== sap49, Spliceosome-associated protein 49, Schizosaccharomyces pombe ==

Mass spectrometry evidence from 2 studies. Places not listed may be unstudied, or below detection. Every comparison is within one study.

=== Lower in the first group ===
- fission yeast p41-nmt1:slp1 cells grown in EMM | thiamine (4 h, slp1 repression) vs 0 h | 1.6-fold (n=4)
- Schizosaccharomyces pombe whole-cell lysates | phosphate-free medium for 12 h vs before starvation | 1.3-fold
- Schizosaccharomyces pombe whole-cell lysates | phosphate-free medium for 24 h vs before starvation | 1.5-fold